Glycine max LOC100786978 oxoglutarate dehydrogenase (succinyl-transferring)

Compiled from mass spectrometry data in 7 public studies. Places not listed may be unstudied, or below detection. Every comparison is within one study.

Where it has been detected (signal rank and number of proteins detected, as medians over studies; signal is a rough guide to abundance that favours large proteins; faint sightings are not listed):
• root  rank 170 of 5500 (1 study)
• radicle  rank 330 of 3100 (1 study)
• tofu  rank 340 of 1300 (1 study)
• miso (microbial community with Glycine max)  rank 350 of 1200 (1 study)
• alternative protein food  rank 740 of 4300 (1 study)
• seed  rank 900 of 3500 (1 study)
• leaf  rank 1200 of 4500 (2 studies, 350 to 2100)